APZ42_027331 – 1,4-alpha-glucan branching enzyme, Daphnia magna

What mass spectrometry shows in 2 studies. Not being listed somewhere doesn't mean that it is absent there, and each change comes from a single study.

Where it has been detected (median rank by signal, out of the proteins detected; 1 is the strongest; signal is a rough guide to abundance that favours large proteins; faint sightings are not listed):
  whole organism  no. 630 of 2300 (1 study)
  whole body  no. 1500 of 4400 (1 study)
  gut  no. 3100 of 5000 (1 study)